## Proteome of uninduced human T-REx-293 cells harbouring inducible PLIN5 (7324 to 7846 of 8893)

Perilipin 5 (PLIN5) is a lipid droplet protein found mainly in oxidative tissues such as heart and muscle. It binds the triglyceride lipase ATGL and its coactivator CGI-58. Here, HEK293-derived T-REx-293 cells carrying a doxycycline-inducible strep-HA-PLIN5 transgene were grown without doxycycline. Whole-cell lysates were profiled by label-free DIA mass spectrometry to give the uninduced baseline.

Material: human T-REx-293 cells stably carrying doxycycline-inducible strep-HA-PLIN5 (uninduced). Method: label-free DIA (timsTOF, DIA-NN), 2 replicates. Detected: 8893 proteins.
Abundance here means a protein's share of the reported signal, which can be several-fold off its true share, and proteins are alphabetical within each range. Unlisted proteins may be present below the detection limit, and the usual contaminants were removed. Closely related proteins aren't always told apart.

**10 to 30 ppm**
- ANTXR1
- CABIN1
- CCS
- CRAMP1
- DOLK
- EXT1
- FEZ2
- FZR1
- GALC
- GID4
- GMEB2
- GPC3
- GSTT2/GSTT2B
- GUCY2C
- HLA-E
- KBTBD4
- KBTBD8
- KDM8
- KLHL21
- LCOR
- MDFIC
- MECOM
- MSX2
- NCOA1
- NIPA1
- NOVA1
- NRSN2
- PIK3CA
- PLEKHG4
- PTAR1
- SFMBT2
- SH3D19
- SLC2A8
- SLC43A2
- SLCO4A1
- SMIM20
- SNAPC1
- SPICE1
- TCP11L1
- TEX2
- TMEM231
- TMEM63B
- TMOD1
- TSPAN15
- ZFAND1
- ZMAT5

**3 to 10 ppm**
- ABCC5
- ABTB3
- ACOX3
- ACSM3
- ACSS2
- ACTL8
- ADCK1
- ADIPOR2
- AEN
- AFAP1
- AGO3
- AKR1C3
- ALKBH7
- ALS2
- AMACR
- AMER1
- AMN1
- AMPH
- ANKRD13B
- ANKRD13C
- ANKRD40
- ANKRD49
- ANOS1
- AP1S3
- AP3B2
- AP5Z1
- APOBEC3B
- APOBEC3C
- APOBEC3D/APOBEC3B
- ARHGAP23
- ARHGAP42
- ARHGAP45
- ARHGEF39
- ARID5B
- ARSK
- ASMTL
- ATG12
- ATG4C
- ATP7B
- AUTS2
- AXIN1
- BACH2
- BCDIN3D
- BCL2L11
- BCL9
- BCL9L
- BDP1
- BEND7
- BIRC2
- BLZF1
- BORCS7
- BRF2
- BRK1
- BRSK2
- BRWD3
- BTBD10
- BTBD9
- BTD
- BTG1
- C12orf57
- C18orf63
- C2CD2L
- C6orf89
- C9orf72
- CA12
- CACNB2
- CAMKV
- CAPN15
- CASP8AP2
- CASZ1
- CBY1
- CCDC71
- CCDC85B
- CCDC92
- CDCA7
- CDH6
- CDH7
- CDK10
- CDK11A
- CDK17
- CENATAC
- CENPA
- CEP112
- CEP57L1
- CEP89
- CERCAM
- CES3
- CHD9
- CHST11
- CHST12
- CIB1
- CLK4
- CNRIP1
- COL2A1
- COL5A1
- COQ10B
- COQ4
- COX10
- CPTP
- CRMP1
- CRYBG1
- CSPP1
- CTDSP1
- CTDSP2
- CTSL
- DCLRE1A
- DCUN1D3
- DENND5B
- DESI1
- DGAT1
- DGCR2
- DGKZ
- DHRS2
- DHRSX
- DLX1
- DLX5
- DLX6
- DMTN
- DNAJC14
- DNAJC18
- DNAJC25
- DNAL4
- DNMT3B
- DRAM2
- DSTYK
- DTWD1
- DYNLT3
- EBAG9
- EEF1AKMT4
- EFCAB7
- ELF2
- ENOX2
- ENTPD7
- EOLA1/EOLA2
- EPB41L1
- EPHA3
- EPS8L2
- ERN1
- EVI5L
- EXPH5
- FAAP100
- FAM185A
- FAM193A
- FAM200C
- FAM221A
- FANCE
- FANCL
- FBXL4
- FCGRT
- FER
- FGD4
- FGD6
- FGFR1
- FNIP1
- FOXA1
- FOXD2
- FOXM1
- FPGT
- FURIN
- FZD6
- GATAD1
- GBA2
- GCH1
- GEMIN7
- GFER
- GLCCI1
- GMCL1
- GMFG
- GON4L
- GORAB
- GPC6
- GPS2
- GRAMD4
- GRIK1
- GUCD1
- GZF1
- HERC3
- HERPUD1
- HERPUD2
- HEXIM2
- HID1
- HJURP
- HOXA11
- HOXB8/HOXC8
- HOXD11
- HPS5
- HS6ST2
- HYCC2
- HYI
- IER3IP1
- IFI35
- IFT70A/IFT70B
- IFT80
- ILDR2
- ING1
- ING2
- INTS6L/INTS6
- IQCJ-SCHIP1
- IRAK4
- ITGA3
- ITGB5
- ITPKB
- JAG2
- JUNB
- KCNAB2
- KCTD2
- KIAA1549
- KIF13A
- KIF18A
- KIF5A
- KIT
- KLC3
- KLHDC10
- KLHL14
- KMT2C
- KPTN
- KRIT1
- LAMA5
- LAMB2
- LCP2
- LEPR
- LIPT1
- LIX1L
- LOXL2
- LRIG1
- LRIG2
- LRP4
- LRP6
- LRRC14
- LRRC42
- LYRM1
- LYSMD3
- MAGI3
- MAP2
- MAP2K5
- MAP3K6
- MAPDA
- MARVELD1
- MBLAC1
- MBTD1
- MCOLN2
- MED11
- MED12L/MED12
- MED28
- MED7
- MEF2C
- MEF2D
- METAP1D
- METTL18
- MGAT4B
- MICAL2
- MID1IP1
- MINDY4
- MIS18BP1
- MKS1
- MLLT6
- MLXIP
- MOCS1
- MON1A
- MPLKIP
- MPZL2
- MRC2
- MTBP
- MVB12B
- MYO5B
- MZT2A
- NAA38
- NAPB
- NAXD
- NBPF19/NBPF9/NBPF12
- NBPF3
- NDFIP2
- NDOR1
- NDST1
- NELL2
- NETO2
- NFIL3
- NFIX
- NFKBIB
- NIPA2
- NLRP2
- NMRAL1
- NNMT
- NQO1
- NQO2
- NRP2
- OCC1
- OSBPL5
- OSCP1
- OSMR
- PALB2
- PANK1
- PANX1
- PCBD2
- PCDH1
- PCDH9
- PCNX3
- PCTP
- PDE4D
- PEAK1
- PEX10
- PEX2
- PIAS3
- PIK3AP1
- PIK3C2B
- PIK3CG
- PIK3R3
- PJA1
- PLAT
- PLCD3
- PLPP1
- POLK
- PPFIA3
- PPP1R3E
- PRKAB2
- PRKCZ
- PROM1
- PRR14L
- PRRX1
- PTRH1
- PTTG1IP
- PXMP4
- PYGO2
- R3HDM4
- RAB11FIP4
- RAB28
- RAB39B
- RAB43
- RAD17
- RAD51B
- RAD51D
- RANGRF
- RASSF5
- RBCK1
- RBL1
- RBM18
- RBM20
- RBPMS2
- RCAN3
- RELN
- RETREG1
- RFNG
- RFXAP
- RGS7
- RMDN2
- RMI2
- RNF146
- RNF8
- RNFT1
- RPUSD1
- RRAS
- RWDD2A
- RXRA
- SAMD9
- SCYL3
- SENP2
- SERPINB8
- SGPP1
- SHB
- SHROOM3
- SIVA1
- SLC19A2
- SLC1A1
- SLC25A26
- SLC25A36
- SLC25A39
- SLC25A51
- SLC2A3
- SLC38A7
- SLC39A11
- SLC39A6
- SLC5A3
- SLFN5
- SMPD1
- SMPDL3A
- SMTN
- SNAPC3
- SNX13
- SNX19
- SOWAHA
- SOX9
- SP140L
- SPATA2
- SPHK2
- SPRY1
- SPRYD3
- SPTA1
- SRGAP1
- SSBP3
- SSBP4
- ST6GALNAC3
- STEAP1
- STK35
- STON2
- SUCO
- SUPT4H1
- SYBU
- SYDE2
- SYNJ2
- SZT2
- TBC1D20
- TBX1
- TBX18
- TCEANC2
- TEC
- TERF1
- TEX30
- TGIF1/TGIF2
- TICRR
- TIFA
- TIGD5
- TIMP2
- TLCD3A
- TLK1
- TLN2
- TM7SF2
- TMEM132E
- TMEM147
- TMEM177
- TMEM183A
- TMEM67
- TMT1B
- TNK1
- TRAF5
- TRAPPC14
- TRIM14
- TRIM38
- TSEN15
- TSHZ3
- TSPAN14
- TTC9
- TUB
- TUBD1
- TULP3
- UBE2F
- UBE3B
- UBR3
- UNC5B
- UPF3A
- UPP1
- USP30
- USP31
- USP4
- USP42
- USP6NL
- UXS1
- VGLL4
- WASHC1/WASH3P/WASH2P
- WASHC2C
- WDR19
- WEE1
- WIPF3
- WNK3
- WWC2
- ZBTB18
- ZBTB40
- ZBTB43
- ZBTB48
- ZCCHC14
- ZDBF2
- ZFAND5
- ZFP30
- ZFYVE9
- ZKSCAN4
- ZNF195
- ZNF331
- ZNF518B
- ZNF607
- ZNF616
- ZNF639
- ZNF646
- ZNF655
- ZNF670
- ZNF791
- ZNF84
- ZNF845
- ZSCAN21